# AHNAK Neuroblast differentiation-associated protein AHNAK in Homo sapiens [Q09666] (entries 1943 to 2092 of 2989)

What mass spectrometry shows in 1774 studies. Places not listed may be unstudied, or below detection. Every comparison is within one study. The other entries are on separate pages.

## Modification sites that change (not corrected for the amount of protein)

  S3412 phosphorylation (Q09666): human RPE1 epithelial cells | DYRK1B-SFB overexpression (doxycycline, 36 h) vs DYRK1B control line | 1.8x lower (n=2)
  S3412 phosphorylation (Q09666): human RPE-1 retinal pigment epithelial cells | DYRK1A(WT)-SFB overexpression vs parental | 2.1x lower (n=4)
  S3412 phosphorylation (Q09666): human RPE-1 retinal pigment epithelial cells | kinase-dead DYRK1A(K188R)-SFB vs wild-type DYRK1A-SFB overexpression | 2.1x higher (n=4)
  S3412 phosphorylation (Q09666): differentiated human SGBS adipocytes at day 12 | 2 µM rosiglitazone vs solvent control | quantified only in rosiglitazone (n=4)
  S3412 phosphorylation (Q09666): differentiated human SGBS adipocytes at day 12 vs human SGBS preadipocytes | differentiated adipocytes (solvent) vs preadipocytes | quantified only in preadipocytes (n=4)
  S3412 phosphorylation (Q09666): human SW-480 colorectal adenocarcinoma cells | LB-100 (4 µM, 12 h) vs untreated | 2.4x higher (n=4)
  S3412 phosphorylation (Q09666): CMAS knockout THP-1 macrophages stimulated with LPS | lipid-tethered Siglec-9 glycopolypeptide vs vehicle, both with LPS for 5 min | 1.7x higher (n=3)
  S3416 phosphorylation (Q09666): human BT-474 cells | 10% serum (10 min) vs untreated | 2.9x lower (n=4)
  S3416 phosphorylation (Q09666): human cardiac myocytes (HCM) in culture | 10% serum (10 min) vs untreated | 1.6x lower (n=4)
  S3416 phosphorylation (Q09666): human DLD-1 cells | 10% serum (10 min) vs untreated | 2.5x lower (n=4)
  S3416 phosphorylation (Q09666): human HaCaT cells | 10% serum (10 min) vs untreated | 1.8x lower (n=4)
  S3426 phosphorylation (Q09666): human BT-474 cells | 10% serum (10 min) vs untreated | 3.1x higher (n=4)
  S3426 phosphorylation (Q09666): human cardiac myocytes (HCM) in culture | 10% serum (10 min) vs untreated | 4.6x higher (n=4)
  S3426 phosphorylation (Q09666): human coronary artery endothelial cells in culture | VEGFA (25 ng/ml, 15 min) vs untreated | 9.4x higher (n=4)
  S3426 phosphorylation (Q09666): human DLD-1 cells | 10% serum (10 min) vs untreated | 2.6x higher (n=4)
  S3426 phosphorylation (Q09666): human HCT116 cells | Salmonella infection (30 min) vs uninfected | 2.5x higher (n=3)
  S3426 phosphorylation (Q09666): human HCT116 cells | Salmonella infection (2 h) vs uninfected | 1.8x higher (n=3)
  S3426 phosphorylation (Q09666): human HepG2 cells | 10% serum (10 min) vs untreated | 3.1x higher (n=4)
  S3426 phosphorylation (Q09666): mononuclear cells from acute myeloid leukemia patient blood, snap-frozen | overnight delay vs direct processing, both snap-frozen | 1.9x higher (n=2)
  S3426 phosphorylation (Q09666): human ML-1 cells | 10% serum (10 min) vs untreated | 1.9x higher (n=4)
  S3426 phosphorylation (Q09666): human MM.1S multiple myeloma cells | 18 nM carfilzomib (24 h) vs DMSO | 12x higher (n=3)
  S3426 phosphorylation (Q09666): human PANC-1 pancreatic carcinoma cells | vvDD-IL2 vaccinia virus infection vs mock | 3.2x higher (n=4)
  S3426 phosphorylation (Q09666): human retinal pigment epithelial cells | USP7 inhibitor (2 h) vs untreated | 2.6x higher (n=3)
  S3426 phosphorylation (Q09666): human retinal pigment epithelial cells | USP7 inhibitor (4 h) vs untreated | 2x higher (n=2)
  S3426 phosphorylation (Q09666): human retinal pigment epithelial cells | okadaic acid vs untreated | 2x higher (n=3)
  S3426 phosphorylation (Q09666): differentiated human SGBS adipocytes at day 12 | 2 µM rosiglitazone vs solvent control | 77x higher (n=4)
  S3426 phosphorylation (Q09666): differentiated human SGBS adipocytes at day 12 vs human SGBS preadipocytes | differentiated adipocytes (solvent) vs preadipocytes | 830x lower (n=4)
  S3426 phosphorylation (Q09666): human skin-derived mast cells cultured from skin | SCF (8 min) vs untreated | 5.6x higher (n=3)
  S3426 phosphorylation (Q09666): human skin-derived mast cells cultured from skin | SCF (30 min) vs untreated | 6.3x higher (n=3)
  S3426 phosphorylation (Q09666): human skin-derived mast cells cultured from foreskin tissue | SCF (8 min) vs untreated | 5.6x higher (n=3)
  S3426 phosphorylation (Q09666): human skin-derived mast cells cultured from foreskin tissue | SCF (30 min) vs untreated | 6.3x higher (n=3)
  S3426 phosphorylation (Q09666): CMAS knockout THP-1 macrophages stimulated with LPS | soluble Siglec-9 glycopolypeptide vs vehicle, both with LPS for 5 min | 1.5x higher (n=3)
  S3426 phosphorylation (Q09666): CMAS knockout THP-1 macrophages stimulated with LPS | lipid-tethered Siglec-9 glycopolypeptide vs vehicle, both with LPS for 5 min | 3.2x higher (n=3)
  S3426 phosphorylation (Q09666): human WM239a melanoma cells stably expressing BRAF V600E | trametinib (1 µM, 2 h) vs DMSO | 7.7x lower (n=4)
  S3426 phosphorylation (Q09666): human WM239a melanoma cells stably transfected with empty vector | 100 nM trametinib (2 h) vs DMSO | 4.3x lower (n=4)
  S3483 phosphorylation (Q09666): human HaCaT cells | 10% serum (10 min) vs untreated | 32x higher (n=4)
  S3483 phosphorylation (Q09666): human OVCAR5 ovarian cancer cells | cisplatin for 24 h vs untreated, V5-CT45 cells | quantified only in CT45 untreated (n=4)
  S3483 phosphorylation (Q09666): differentiated human SGBS adipocytes at day 12 | 2 µM rosiglitazone vs solvent control | 1.7x lower (n=4)
  S3509 phosphorylation (Q09666): human ML-1 cells | 10% serum (10 min) vs untreated | 3.9x higher (n=4)
  S3564 phosphorylation (Q09666): human cardiac myocytes (HCM) in culture | 10% serum (10 min) vs untreated | 1.9x lower (n=4)
  S3634 phosphorylation (Q09666): human retinal pigment epithelial cells | okadaic acid vs untreated | 1.7x higher (n=3)
  S3672 phosphorylation (Q09666): human BT-474 cells | 10% serum (10 min) vs untreated | 1.5x lower (n=4)
  S3672 phosphorylation (Q09666): human ML-1 cells | 10% serum (10 min) vs untreated | 2x higher (n=4)
  S3746 phosphorylation (Q09666): human SU-DHL-4 cells | additional 10% serum (10 min) vs untreated | 31x higher (n=4)
  S379 phosphorylation (Q09666): human A549 cells | HBSS starvation (1 h) vs fed DMEM | 2.9x higher (n=6)
  S379 phosphorylation (Q09666): human BT-474 cells | 10% serum (10 min) vs untreated | 3.4x lower (n=4)
  S379 phosphorylation (Q09666): human cardiac myocytes (HCM) in culture | 10% serum (10 min) vs untreated | 1.7x lower (n=4)
  S379 phosphorylation (Q09666): human PANC-1 pancreatic carcinoma cells | vvDD-IL2 vaccinia virus infection vs mock | 2.3x lower (n=4)
  S379 phosphorylation (Q09666): human retinal pigment epithelial cells | USP7 inhibitor (2 h) vs untreated | 1.8x higher (n=3)
  S379 phosphorylation (Q09666): human retinal pigment epithelial cells | USP7 inhibitor (4 h) vs untreated | 2.2x higher (n=2)
  S379 phosphorylation (Q09666): human retinal pigment epithelial cells | okadaic acid vs untreated | 2.7x higher (n=3)
  S379 phosphorylation (Q09666): human RPE-1 retinal pigment epithelial cells | DYRK1A(WT)-SFB overexpression vs parental | 2x higher (n=4)
  S379 phosphorylation (Q09666): human RPE-1 retinal pigment epithelial cells | kinase-dead DYRK1A(K188R)-SFB vs wild-type DYRK1A-SFB overexpression | 2.1x lower (n=4)
  S379 phosphorylation (Q09666): human skin-derived mast cells cultured from skin | SCF (8 min) vs untreated | quantified only in SCF 8 min (n=3)
  S379 phosphorylation (Q09666): human SW-480 colorectal adenocarcinoma cells | LB-100 (4 µM, 12 h) vs untreated | 1.6x higher (n=4)
  S4002 phosphorylation (Q09666): human BT-474 cells | 10% serum (10 min) vs untreated | 1.6x lower (n=4)
  S4002 phosphorylation (Q09666): human ML-1 cells | 10% serum (10 min) vs untreated | 1.6x higher (n=4)
  S4069 phosphorylation (Q09666): human DLD-1 cells | 10% serum (10 min) vs untreated | 2.8x lower (n=4)
  S407 phosphorylation (Q09666): human HaCaT cells | 10% serum (10 min) vs untreated | 43x lower (n=4)
  S41 phosphorylation (Q09666): human 5637 bladder cancer cells | hypoxia and glucose deprivation vs normoxia and glucose-replete | quantified only in 5637 normoxia (n=3)
  S41 phosphorylation (Q09666): human A549 cells | HBSS starvation (1 h) vs fed DMEM | 2.1x lower (n=6)
  S41 phosphorylation (Q09666): human H1975 lung adenocarcinoma cells | osimertinib-resistant AZR4 vs sensitive parental, both treated with 50 nM osimertinib for 1 h | 2.1x higher (n=3)
  S41 phosphorylation (Q09666): human HCT116 cells | Salmonella infection (2 h) vs uninfected | 1.9x lower (n=3)
  S41 phosphorylation (Q09666): human MIA PaCa-2 pancreatic cancer cells | MRTX1257 (24 h) vs DMSO | 1.4x lower (n=4)
  S41 phosphorylation (Q09666): human retinal pigment epithelial cells | USP7 inhibitor (4 h) vs untreated | 1.5x higher (n=2)
  S41 phosphorylation (Q09666): human retinal pigment epithelial cells | okadaic acid vs untreated | 1.4x higher (n=3)
  S41 phosphorylation (Q09666): human RPE-1 retinal pigment epithelial cells | kinase-dead DYRK1A(K188R)-SFB vs wild-type DYRK1A-SFB overexpression | 1.4x higher (n=4)
  S41 phosphorylation (Q09666): differentiated human SGBS adipocytes at day 12 | 2 µM rosiglitazone vs solvent control | quantified only in solvent (n=4)
  S41 phosphorylation (Q09666): differentiated human SGBS adipocytes at day 12 vs human SGBS preadipocytes | differentiated adipocytes (solvent) vs preadipocytes | quantified only in solvent (n=4)
  S41 phosphorylation (Q09666): human skin-derived mast cells cultured from skin | SCF (30 min) vs untreated | 1.9x higher (n=3)
  S41 phosphorylation (Q09666): human skin-derived mast cells cultured from foreskin tissue | SCF (30 min) vs untreated | 1.9x higher (n=3)
  S41 phosphorylation (Q09666): human SW-480 colorectal adenocarcinoma cells | LB-100 (4 µM, 12 h) vs untreated | 2.6x higher (n=4)
  S41 phosphorylation (Q09666): human U2OS osteosarcoma cells | ionizing irradiation vs untreated, urea lysis | 2.8x lower (n=3)
  S41 phosphorylation (Q09666): human U2OS osteosarcoma cells | ionizing irradiation vs untreated, RNA-Bee lysis | 2.7x lower (n=3)
  S41 phosphorylation (Q09666): orthotopic xenograft tumours of human HPAF-II pancreatic cancer cells in NSG mice | ETC-159 (56 h) vs vehicle | 2.8x lower (n=5)
  S412 phosphorylation (Q09666): human cardiac myocytes (HCM) in culture | 10% serum (10 min) vs untreated | 3.1x lower (n=4)
  S412 phosphorylation (Q09666): human HaCaT cells | 10% serum (10 min) vs untreated | 2.5x higher (n=4)
  S4130 phosphorylation (Q09666): human PANC-1 pancreatic carcinoma cells | vvDD-IL2 vaccinia virus infection vs mock | 1.4x lower (n=4)
  S4130 and/or S4594 phosphorylation (Q09666): human BT-474 cells | 10% serum (10 min) vs untreated | 1.7x lower (n=4)
  S4130 and/or S4594 phosphorylation (Q09666): human ML-1 cells | 10% serum (10 min) vs untreated | 2.6x higher (n=4)
  S4150 phosphorylation (Q09666): human BT-474 cells | 10% serum (10 min) vs untreated | 3.1x lower (n=4)
  S4150 phosphorylation (Q09666): human cardiac myocytes (HCM) in culture | 10% serum (10 min) vs untreated | 3.1x lower (n=4)
  S4150 phosphorylation (Q09666): human ML-1 cells | 10% serum (10 min) vs untreated | 5.4x lower (n=4)
  S4220 phosphorylation (Q09666): human MCF7 breast cancer cells | tamoxifen-resistant (TAMR) vs parental, both serum-starved and unstimulated | 4.9x lower (n=3)
  S4220 phosphorylation (Q09666): human PANC-1 pancreatic carcinoma cells | vvDD-IL2 vaccinia virus infection vs mock | 1.3x lower (n=4)
  S4258 phosphorylation (Q09666): human BT-474 cells | 10% serum (10 min) vs untreated | 1.6x lower (n=4)
  S4258 phosphorylation (Q09666): human ML-1 cells | 10% serum (10 min) vs untreated | 1.6x higher (n=4)
  S4360 phosphorylation (Q09666): human retinal pigment epithelial cells | okadaic acid vs untreated | 9.9x higher (n=3)
  S4386 phosphorylation (Q09666): human BT-474 cells | 10% serum (10 min) vs untreated | 1.9x lower (n=4)
  S4386 phosphorylation (Q09666): human PANC-1 pancreatic carcinoma cells | vvDD-IL2 vaccinia virus infection vs mock | 1.6x lower (n=4)
  S440 phosphorylation (Q09666): human OVCAR5 ovarian cancer cells | cisplatin for 24 h vs untreated, V5-CT45 cells | quantified only in CT45 untreated (n=4)
  S4425 phosphorylation (Q09666): human A549 cells | HBSS starvation (1 h) vs fed DMEM | 3.4x higher (n=6)
  S4425 phosphorylation (Q09666): human BT-474 cells | 10% serum (10 min) vs untreated | 5.2x lower (n=4)
  S4425 phosphorylation (Q09666): human cardiac myocytes (HCM) in culture | 10% serum (10 min) vs untreated | 1.6x lower (n=4)
  S4425 phosphorylation (Q09666): human DLD-1 cells | 10% serum (10 min) vs untreated | 4x lower (n=4)
  S4425 phosphorylation (Q09666): human MIA PaCa-2 pancreatic cancer cells | MRTX1257 (24 h) vs DMSO | 1.6x higher (n=4)
  S4425 phosphorylation (Q09666): human OVCAR5 ovarian cancer cells | cisplatin for 24 h vs untreated, V5-CT45 cells | quantified only in CT45 untreated (n=4)
  S4425 phosphorylation (Q09666): human OVCAR-8 ovarian cancer cells | brigatinib (2.5 µM, 1 h) vs untreated | 1.7x lower (n=3)
  S4425 phosphorylation (Q09666): human OVCAR-8 ovarian cancer cells | brigatinib (2.5 µM, 24 h) vs untreated | 1.5x lower (n=3)
  S4425 phosphorylation (Q09666): human retinal pigment epithelial cells | USP7 inhibitor (2 h) vs untreated | 1.4x higher (n=3)
  S4425 phosphorylation (Q09666): human retinal pigment epithelial cells | USP7 inhibitor (4 h) vs untreated | 1.9x higher (n=2)
  S4425 phosphorylation (Q09666): human retinal pigment epithelial cells | okadaic acid vs untreated | 3.4x higher (n=3)
  S4425 and/or T4430 phosphorylation (Q09666): human MCF7 breast cancer cells | tamoxifen-resistant (TAMR) vs parental, both serum-starved and unstimulated | 4.5x lower (n=3)
  S4460 phosphorylation (Q09666): human BT-474 cells | 10% serum (10 min) vs untreated | 1.6x lower (n=4)
  S4460 phosphorylation (Q09666): human ML-1 cells | 10% serum (10 min) vs untreated | 1.6x higher (n=4)
  S4486 phosphorylation (Q09666): left ventricle myocardium of adult humans | advanced heart failure vs non-failing control | quantified only in Heart failure (n=8)
  S4516 phosphorylation (Q09666): human A549 cells | HBSS starvation (1 h) vs fed DMEM | 1.7x lower (n=6)
  S4516 phosphorylation (Q09666): human BT-474 cells | 10% serum (10 min) vs untreated | 2.5x higher (n=4)
  S4516 phosphorylation (Q09666): human cardiac myocytes (HCM) in culture | 10% serum (10 min) vs untreated | 6.7x lower (n=4)
  S4516 phosphorylation (Q09666): human foreskin fibroblast HFF-1 cells | monkeypox virus infection (24 h) vs mock | 1.6x higher (n=5)
  S4520 phosphorylation (Q09666): human A549 cells | HBSS starvation (1 h) vs fed DMEM | 1.9x higher (n=6)
  S4520 phosphorylation (Q09666): human BT-474 cells | 10% serum (10 min) vs untreated | 180x lower (n=4)
  S4520 phosphorylation (Q09666): human MIA PaCa-2 cells | 10% serum (10 min) vs untreated | 60x lower (n=4)
  S4520 phosphorylation (Q09666): human retinal pigment epithelial cells | USP7 inhibitor (4 h) vs untreated | 1.4x higher (n=2)
  S4520 phosphorylation (Q09666): human retinal pigment epithelial cells | okadaic acid vs untreated | 2.6x higher (n=3)
  S4520 phosphorylation (Q09666): human skin-derived mast cells cultured from skin | SCF (8 min) vs untreated | 3.4x higher (n=3)
  S4522 phosphorylation (Q09666): human BT-474 cells | 10% serum (10 min) vs untreated | 1.9x lower (n=4)
  S4522 phosphorylation (Q09666): human DLD-1 cells | 10% serum (10 min) vs untreated | 2.3x lower (n=4)
  S4522 phosphorylation (Q09666): human HaCaT cells | 10% serum (10 min) vs untreated | 3x lower (n=4)
  S4522 phosphorylation (Q09666): human PANC-1 pancreatic carcinoma cells | vvDD-IL2 vaccinia virus infection vs mock | 1.4x lower (n=4)
  S4540 phosphorylation (Q09666): human MCF7 breast cancer cells | long-term estrogen-deprived (LTED) vs parental, both serum-starved and unstimulated | 5.4x higher (n=3)
  S4614 phosphorylation (Q09666): human HaCaT cells | 10% serum (10 min) vs untreated | 1.5x higher (n=4)
  S470 phosphorylation (Q09666): human retinal pigment epithelial cells | okadaic acid vs untreated | 22x higher (n=3)
  S4715 phosphorylation (Q09666): human BT-474 cells | 10% serum (10 min) vs untreated | 8.6x lower (n=4)
  S4715 phosphorylation (Q09666): human HaCaT cells | 10% serum (10 min) vs untreated | 1.9x lower (n=4)
  S4715 phosphorylation (Q09666): human skin-derived mast cells cultured from skin | SCF (8 min) vs untreated | quantified only in SCF 8 min (n=3)
  S4722 phosphorylation (Q09666): human SU-DHL-4 cells | additional 10% serum (10 min) vs untreated | 41x higher (n=4)
  S4803 phosphorylation (Q09666): human retinal pigment epithelial cells | okadaic acid vs untreated | 3.7x higher (n=3)
  S4812 phosphorylation (Q09666): human MCF7 breast cancer cells | tamoxifen-resistant (TAMR) vs parental, both serum-starved and unstimulated | 4.3x lower (n=3)
  S4850 phosphorylation (Q09666): human DLD-1 cells | 10% serum (10 min) vs untreated | 2.4x higher (n=4)
  S4850 phosphorylation (Q09666): human HaCaT cells | 10% serum (10 min) vs untreated | 3.8x higher (n=4)
  S4850 phosphorylation (Q09666): human MIA PaCa-2 cells | 10% serum (10 min) vs untreated | 1.9x higher (n=4)
  S4850 phosphorylation (Q09666): human OVCAR5 ovarian cancer cells | cisplatin for 24 h vs untreated, V5 control cells | 2.3x lower (n=4)
  S4850 phosphorylation (Q09666): human OVCAR5 ovarian cancer cells | cisplatin for 24 h vs untreated, V5-CT45 cells | 4.4x lower (n=4)
  S4850 phosphorylation (Q09666): human PANC-1 pancreatic carcinoma cells | vvDD-IL2 vaccinia virus infection vs mock | 1.6x lower (n=4)
  S4850 phosphorylation (Q09666): human skin-derived mast cells cultured from skin | SCF (8 min) vs untreated | 4.9x higher (n=3)
  S4850 phosphorylation (Q09666): human skin-derived mast cells cultured from skin | SCF (30 min) vs untreated | 6.9x higher (n=3)
  S4850 phosphorylation (Q09666): human skin-derived mast cells cultured from foreskin tissue | SCF (8 min) vs untreated | 4.9x higher (n=3)
  S4850 phosphorylation (Q09666): human skin-derived mast cells cultured from foreskin tissue | SCF (30 min) vs untreated | 6.9x higher (n=3)
  S4900 phosphorylation (Q09666): human PANC-1 pancreatic carcinoma cells | vvDD-IL2 vaccinia virus infection vs mock | 1.7x higher (n=4)
  S4903 phosphorylation (Q09666): human MIA PaCa-2 cells | 10% serum (10 min) vs untreated | 5.6x lower (n=4)
  S4903 phosphorylation (Q09666): human retinal pigment epithelial cells | okadaic acid vs untreated | 1.7x lower (n=3)
  S4903 phosphorylation (Q09666): human RPE1 epithelial cells | DYRK1B-SFB overexpression (doxycycline, 36 h) vs DYRK1B control line | 1.5x higher (n=2)
  S4903 phosphorylation (Q09666): human SW837 colorectal cancer cells | MRTX1257 (24 h) vs DMSO | 1.7x lower (n=4)
  S4908 phosphorylation (Q09666): human BT-474 cells | 10% serum (10 min) vs untreated | 3.5x lower (n=4)
  S4908 phosphorylation (Q09666): human DLD-1 cells | 10% serum (10 min) vs untreated | 2.9x higher (n=4)
  S4908 phosphorylation (Q09666): mononuclear cells from acute myeloid leukemia patient blood, snap-frozen | overnight delay vs direct processing, both snap-frozen | 14x higher (n=2)
  S4908 phosphorylation (Q09666): human ML-1 cells | 10% serum (10 min) vs untreated | 2.9x higher (n=4)
  S4908 phosphorylation (Q09666): human OVCAR5 ovarian cancer cells | cisplatin for 24 h vs untreated, V5-CT45 cells | quantified only in CT45 untreated (n=4)
  S4908 phosphorylation (Q09666): human retinal pigment epithelial cells | USP7 inhibitor (4 h) vs untreated | 1.4x higher (n=2)